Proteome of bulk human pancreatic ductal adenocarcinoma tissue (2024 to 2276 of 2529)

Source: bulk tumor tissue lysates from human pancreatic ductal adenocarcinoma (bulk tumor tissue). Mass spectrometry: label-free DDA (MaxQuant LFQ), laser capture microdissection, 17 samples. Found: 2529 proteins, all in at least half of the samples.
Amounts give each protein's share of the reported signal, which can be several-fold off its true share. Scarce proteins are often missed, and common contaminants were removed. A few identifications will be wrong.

CTRB2/CTRB1 [Q6GPI1]: 19 ppm, seen in 11 of 17; ATP5F1D [P30049]: 19 ppm, seen in 10 of 17; EMC1 [Q8N766]: 19 ppm, seen in 12 of 17; NDUFAB1 [O14561]: 19 ppm, seen in 16 of 17; STX4 [Q12846]: 19 ppm, seen in 13 of 17; NECAP2 [Q9NVZ3]: 19 ppm; PABPN1/BCL2L2/PABPN1L [Q86U42]: 19 ppm, seen in 14 of 17; TSG101 [Q99816]: 19 ppm; SNW1 [Q13573]: 19 ppm, seen in 10 of 17; PIP4K2A [P48426]: 19 ppm; CYP20A1 [Q6UW02]: 19 ppm, seen in 11 of 17; PLTP [P55058]: 19 ppm, seen in 14 of 17; DAD1 [P61803]: 19 ppm, seen in 11 of 17; NIPSNAP2 [O75323]: 19 ppm, seen in 9 of 17; ABHD11 [Q8NFV4]: 19 ppm, seen in 14 of 17; ECPAS [Q5VYK3]: 19 ppm, seen in 15 of 17; PLEKHO2 [Q8TD55]: 19 ppm, seen in 13 of 17; AIMP2 [Q13155]: 19 ppm, seen in 14 of 17; SEC16A [O15027]: 19 ppm, seen in 13 of 17; MBOAT7 [Q96N66]: 19 ppm, seen in 13 of 17; ATP6V1C1 [P21283]: 19 ppm, seen in 15 of 17.
TP53I3 [Q53FA7]: 19 ppm; TRIOBP [Q9H2D6]: 19 ppm, seen in 13 of 17; MMP7 [P09237]: 19 ppm, seen in 12 of 17; RPE/RPEL1 [Q96AT9]: 19 ppm, seen in 14 of 17; MECP2 [P51608]: 19 ppm, seen in 10 of 17; DDX23 [Q9BUQ8]: 19 ppm, seen in 14 of 17; SGCD [Q92629]: 19 ppm, seen in 14 of 17; IGF2R [P11717]: 19 ppm, seen in 12 of 17; GOLIM4 [O00461]: 18 ppm, seen in 15 of 17; RAB27B [O00194]: 18 ppm, seen in 12 of 17; NCSTN [Q92542]: 18 ppm, seen in 14 of 17; KPNA6/KPNA5 [O60684]: 18 ppm, seen in 10 of 17; PRPF40A [O75400]: 18 ppm, seen in 15 of 17; ARMT1 [Q9H993]: 18 ppm, seen in 16 of 17; IGKV1-17 [P01599]: 18 ppm, seen in 13 of 17; TPPP3 [Q9BW30]: 18 ppm, seen in 15 of 17; CCS [O14618]: 18 ppm, seen in 14 of 17; AGPS [O00116]: 18 ppm, seen in 16 of 17; KLC1 [Q07866]: 18 ppm, seen in 13 of 17; SEC11A [P67812]: 18 ppm, seen in 14 of 17; PSMB10 [P40306]: 18 ppm, seen in 15 of 17.
ATP6V1G1/ATP6V1G2 [O75348]: 18 ppm, seen in 16 of 17; EXOC3 [O60645]: 18 ppm, seen in 12 of 17; GALNT2 [Q10471]: 18 ppm, seen in 16 of 17; SEC63 [Q9UGP8]: 18 ppm, seen in 13 of 17; AFDN [P55196]: 18 ppm, seen in 15 of 17; GSTM2 [P28161]: 18 ppm, seen in 13 of 17; CHERP [Q8IWX8]: 18 ppm, seen in 13 of 17; CASP7 [P55210]: 18 ppm, seen in 13 of 17; ELOB [Q15370]: 18 ppm, seen in 15 of 17; DDRGK1 [Q96HY6]: 18 ppm, seen in 16 of 17; CPPED1 [Q9BRF8]: 18 ppm, seen in 12 of 17; FN3KRP [Q9HA64]: 18 ppm, seen in 14 of 17; UNC45A [Q9H3U1]: 18 ppm, seen in 14 of 17; ACY1 [Q03154]: 18 ppm, seen in 13 of 17; TFAM [Q00059]: 18 ppm, seen in 11 of 17; ALG5 [Q9Y673]: 18 ppm, seen in 12 of 17; MTREX [P42285]: 17 ppm, seen in 15 of 17; HINT3 [Q9NQE9]: 17 ppm, seen in 12 of 17; GREM1/GREM2 [O60565]: 17 ppm, seen in 15 of 17; DNAJC8 [O75937]: 17 ppm, seen in 15 of 17; ABLIM1 [O14639]: 17 ppm, seen in 10 of 17.
MAGT1 [Q9H0U3]: 17 ppm, seen in 13 of 17; RFTN1 [Q14699]: 17 ppm, seen in 16 of 17; NMES1 [Q9C002]: 17 ppm, seen in 11 of 17; IGFBP4 [P22692]: 17 ppm, seen in 14 of 17; GPX8 [Q8TED1]: 17 ppm, seen in 14 of 17; CAPN5 [O15484]: 17 ppm, seen in 13 of 17; GOLPH3 [Q9H4A6]: 17 ppm; FECH [P22830]: 17 ppm, seen in 15 of 17; SLC16A1 [P53985]: 17 ppm, seen in 12 of 17; TIPRL [O75663]: 17 ppm, seen in 14 of 17; BAX [Q07812]: 17 ppm, seen in 13 of 17; BACC1 [Q8IXM2]: 17 ppm, seen in 13 of 17; STRN3 [Q13033]: 17 ppm, seen in 14 of 17; TIMM50 [Q3ZCQ8]: 17 ppm, seen in 11 of 17; AP1M1 [Q9BXS5]: 17 ppm, seen in 10 of 17; PFKM [P08237]: 17 ppm, seen in 12 of 17; PDS5B [Q9NTI5]: 17 ppm; CLIC2 [O15247]: 17 ppm, seen in 9 of 17; ISOC2 [Q96AB3]: 17 ppm, seen in 15 of 17; RALB [P11234]: 17 ppm, seen in 12 of 17; PFAS [O15067]: 17 ppm, seen in 15 of 17.
IFIT1/IFIT1B [P09914]: 17 ppm, seen in 10 of 17; VPS28 [Q9UK41]: 17 ppm, seen in 11 of 17; BCAT1 [P54687]: 17 ppm, seen in 14 of 17; HEBP1 [Q9NRV9]: 17 ppm, seen in 11 of 17; CHP1 [Q99653]: 17 ppm, seen in 15 of 17; TIMP3 [P35625]: 17 ppm, seen in 14 of 17; KLC4 [Q9NSK0]: 17 ppm, seen in 11 of 17; NUP155 [O75694]: 17 ppm, seen in 11 of 17; CHCHD2/CHCHD2P9 [Q9Y6H1]: 17 ppm, seen in 10 of 17; MRE11 [P49959]: 16 ppm, seen in 14 of 17; BIN1 [O00499]: 16 ppm, seen in 14 of 17; GALNT7 [Q86SF2]: 16 ppm, seen in 14 of 17; LACTB2 [Q53H82]: 16 ppm, seen in 15 of 17; RAB23 [Q9ULC3]: 16 ppm, seen in 11 of 17; NENF [Q9UMX5]: 16 ppm, seen in 12 of 17; HSD17B2 [P37059]: 16 ppm, seen in 9 of 17; PTP4A2 [Q12974]: 16 ppm, seen in 13 of 17; ACADSB [P45954]: 16 ppm, seen in 14 of 17; SIAE [Q9HAT2]: 16 ppm, seen in 13 of 17; WASHC5 [Q12768]: 16 ppm, seen in 12 of 17; PLAA [Q9Y263]: 16 ppm, seen in 12 of 17.
PYM1 [Q9BRP8]: 16 ppm, seen in 13 of 17; POLR2B [P30876]: 16 ppm, seen in 9 of 17; ADRM1 [Q16186]: 16 ppm, seen in 15 of 17; LMOD1 [P29536]: 16 ppm, seen in 15 of 17; GTPBP1 [O00178]: 16 ppm, seen in 14 of 17; RPS26/RPS26P11 [P62854]: 16 ppm, seen in 13 of 17; YLPM1 [P49750]: 16 ppm, seen in 12 of 17; MMP14 [P50281]: 16 ppm, seen in 11 of 17; DYNLL2 [Q96FJ2]: 16 ppm, seen in 12 of 17; COPS8 [Q99627]: 16 ppm, seen in 14 of 17; ADGRE5/ADGRE2 [P48960]: 16 ppm, seen in 15 of 17; FDXR [P22570]: 16 ppm, seen in 12 of 17; PPP1R2/PPP1R2B [P41236]: 16 ppm, seen in 16 of 17; CCDC6 [Q16204]: 16 ppm, seen in 16 of 17; PFDN5 [Q99471]: 16 ppm, seen in 13 of 17; PAK1 [Q13153]: 16 ppm, seen in 14 of 17; SGTA [O43765]: 16 ppm, seen in 12 of 17; PPCS [Q9HAB8]: 16 ppm, seen in 11 of 17; TAF15 [Q92804]: 16 ppm, seen in 16 of 17; GDA [Q9Y2T3]: 16 ppm, seen in 11 of 17; FARP1 [Q9Y4F1]: 16 ppm, seen in 15 of 17.
NPLOC4 [Q8TAT6]: 16 ppm, seen in 13 of 17; CYBA [P13498]: 16 ppm, seen in 12 of 17; HGS [O14964]: 15 ppm, seen in 13 of 17; SARG [Q9BW04]: 15 ppm, seen in 12 of 17; DPP4 [P27487]: 15 ppm, seen in 10 of 17; DAB2 [P98082]: 15 ppm, seen in 14 of 17; SRSF11 [Q05519]: 15 ppm, seen in 15 of 17; GLA [P06280]: 15 ppm, seen in 15 of 17; RIGI [O95786]: 15 ppm, seen in 11 of 17; NUP54 [Q7Z3B4]: 15 ppm, seen in 11 of 17; IDE [P14735]: 15 ppm, seen in 12 of 17; POF1B [Q8WVV4]: 15 ppm, seen in 16 of 17; STXBP2 [Q15833]: 15 ppm, seen in 11 of 17; NRP1 [O14786]: 15 ppm, seen in 16 of 17; TBC1D15 [Q8TC07]: 15 ppm, seen in 14 of 17; HPCAL1/HPCA [P37235]: 15 ppm; PSMD8 [P48556]: 15 ppm, seen in 9 of 17; ABRACL [Q9P1F3]: 15 ppm, seen in 16 of 17; FSTL1 [Q12841]: 15 ppm, seen in 13 of 17; G3BP2 [Q9UN86]: 15 ppm, seen in 13 of 17; CPB2 [Q96IY4]: 15 ppm, seen in 14 of 17.
ZZEF1 [O43149]: 15 ppm, seen in 13 of 17; SCO1 [O75880]: 15 ppm, seen in 16 of 17; MIA2 [Q96PC5]: 15 ppm, seen in 13 of 17; CHORDC1 [Q9UHD1]: 15 ppm, seen in 16 of 17; SCPEP1 [Q9HB40]: 15 ppm, seen in 13 of 17; TRA2A [Q13595]: 15 ppm, seen in 13 of 17; RAP2B/RAP2A [P61225]: 15 ppm, seen in 16 of 17; NUP210 [Q8TEM1]: 15 ppm, seen in 16 of 17; NFKB2 [Q00653]: 15 ppm, seen in 10 of 17; HLA-DQB1 [P01920]: 15 ppm, seen in 15 of 17; BPGM [P07738]: 15 ppm, seen in 14 of 17; UBA5 [Q9GZZ9]: 15 ppm, seen in 13 of 17; MOXD1 [Q6UVY6]: 14 ppm, seen in 15 of 17; TACO1 [Q9BSH4]: 14 ppm, seen in 16 of 17; SNRPE [P62304]: 14 ppm, seen in 10 of 17; CTPS1 [P17812]: 14 ppm, seen in 16 of 17; LOXL2 [Q9Y4K0]: 14 ppm, seen in 11 of 17; ACP2 [P11117]: 14 ppm, seen in 13 of 17; MGAT1 [P26572]: 14 ppm, seen in 15 of 17; VILL [O15195]: 14 ppm, seen in 12 of 17; ARL1 [P40616]: 14 ppm, seen in 15 of 17.
ACSF2 [Q96CM8]: 14 ppm, seen in 9 of 17; HNRNPLL [Q8WVV9]: 14 ppm, seen in 11 of 17; HPR [P00739]: 14 ppm, seen in 12 of 17; QKI [Q96PU8]: 14 ppm, seen in 11 of 17; TSNAX [Q99598]: 14 ppm, seen in 10 of 17; CTNNBL1 [Q8WYA6]: 14 ppm, seen in 15 of 17; PSME3 [P61289]: 14 ppm, seen in 15 of 17; SRPRA [P08240]: 14 ppm, seen in 15 of 17; MSLN [Q13421]: 14 ppm, seen in 11 of 17; SEC24B [O95487]: 14 ppm, seen in 12 of 17; DDX42 [Q86XP3]: 14 ppm, seen in 16 of 17; PIN1/PIN1P1 [Q13526]: 14 ppm, seen in 9 of 17; FNTA [P49354]: 14 ppm, seen in 14 of 17; NDUFA7 [O95182]: 14 ppm, seen in 16 of 17; STAT5B [P51692]: 14 ppm, seen in 11 of 17; RAB3D [O95716]: 14 ppm, seen in 13 of 17; PFDN4 [Q9NQP4]: 14 ppm, seen in 16 of 17; ARAP1 [Q96P48]: 14 ppm, seen in 14 of 17; DNASE2 [O00115]: 14 ppm, seen in 10 of 17; NDUFB3 [O43676]: 14 ppm, seen in 10 of 17; PRPH [P41219]: 14 ppm, seen in 10 of 17.
ATP5MF [P56134]: 14 ppm, seen in 15 of 17; MX2 [P20592]: 14 ppm, seen in 9 of 17; CUL5 [Q93034]: 13 ppm, seen in 11 of 17; VPS36 [Q86VN1]: 13 ppm, seen in 14 of 17; LLGL2 [Q6P1M3]: 13 ppm, seen in 10 of 17; EPS8 [Q12929]: 13 ppm, seen in 12 of 17; PALM2AKAP2 [Q9Y2D5]: 13 ppm, seen in 11 of 17; TAOK3 [Q9H2K8]: 13 ppm, seen in 14 of 17; ENG [P17813]: 13 ppm, seen in 11 of 17; ERMP1 [Q7Z2K6]: 13 ppm, seen in 16 of 17; SPTA1 [P02549]: 13 ppm, seen in 10 of 17; PKP2 [Q99959]: 13 ppm, seen in 10 of 17; OSBPL8 [Q9BZF1]: 13 ppm, seen in 12 of 17; DUSP23 [Q9BVJ7]: 13 ppm, seen in 10 of 17; CELF1 [Q92879]: 13 ppm, seen in 14 of 17; TRAPPC3 [O43617]: 13 ppm, seen in 10 of 17; RIC8A/RIC8B [Q9NPQ8]: 13 ppm, seen in 16 of 17; ECI2 [O75521]: 13 ppm, seen in 12 of 17; NIF3L1 [Q9GZT8]: 13 ppm, seen in 12 of 17; SLC25A22/SLC25A18 [Q9H936]: 13 ppm, seen in 12 of 17; PPP1CC [P36873]: 13 ppm, seen in 14 of 17.
PNPT1 [Q8TCS8]: 13 ppm, seen in 9 of 17; SON [P18583]: 13 ppm, seen in 10 of 17; HSDL2 [Q6YN16]: 13 ppm, seen in 10 of 17; KYNU [Q16719]: 13 ppm, seen in 11 of 17; RBM47 [A0AV96]: 13 ppm, seen in 9 of 17; DCXR [Q7Z4W1]: 13 ppm, seen in 10 of 17; TIGAR [Q9NQ88]: 13 ppm, seen in 12 of 17; SAA1/SAA2 [P0DJI8]: 13 ppm, seen in 10 of 17; SRSF5 [Q13243]: 13 ppm, seen in 14 of 17; LSR [Q86X29]: 13 ppm, seen in 11 of 17; DOCK1 [Q14185]: 13 ppm, seen in 12 of 17; STK10 [O94804]: 13 ppm, seen in 14 of 17; RPL28 [P46779]: 13 ppm, seen in 9 of 17; RNASE1 [P07998]: 13 ppm, seen in 10 of 17; MRPL37 [Q9BZE1]: 13 ppm, seen in 11 of 17; AIF1 [P55008]: 13 ppm, seen in 14 of 17; PRG2 [P13727]: 13 ppm, seen in 14 of 17; TP53I11 [O14683]: 13 ppm, seen in 15 of 17; RBX1 [P62877]: 13 ppm, seen in 9 of 17; STAM [Q92783]: 13 ppm, seen in 16 of 17; CACNA2D1/CACNA2D2 [P54289]: 13 ppm, seen in 12 of 17.
CD109 [Q6YHK3]: 13 ppm, seen in 12 of 17; DFFA [O00273]: 13 ppm, seen in 11 of 17; MIA3 [Q5JRA6]: 13 ppm, seen in 11 of 17; ARHGAP45 [Q92619]: 12 ppm, seen in 12 of 17; GAK [O14976]: 12 ppm, seen in 13 of 17; DCTPP1 [Q9H773]: 12 ppm, seen in 11 of 17; TESC [Q96BS2]: 12 ppm, seen in 10 of 17; RBBP9 [O75884]: 12 ppm, seen in 11 of 17; ATG7 [O95352]: 12 ppm, seen in 16 of 17; PPM1B [O75688]: 12 ppm, seen in 12 of 17; MPI [P34949]: 12 ppm, seen in 10 of 17; COX7C [P15954]: 12 ppm, seen in 9 of 17; ACTR1B [P42025]: 12 ppm, seen in 9 of 17; GRK2/GRK3 [P25098]: 12 ppm, seen in 16 of 17; TACC1 [O75410]: 12 ppm, seen in 11 of 17; GSDMB [Q8TAX9]: 12 ppm, seen in 10 of 17; PAIP1 [Q9H074]: 12 ppm, seen in 10 of 17; ANXA8 [P13928]: 12 ppm, seen in 10 of 17; OPTN [Q96CV9]: 12 ppm, seen in 15 of 17; NOLC1 [Q14978]: 12 ppm, seen in 15 of 17; OPLAH [O14841]: 12 ppm, seen in 14 of 17.
NUP205 [Q92621]: 12 ppm, seen in 11 of 17.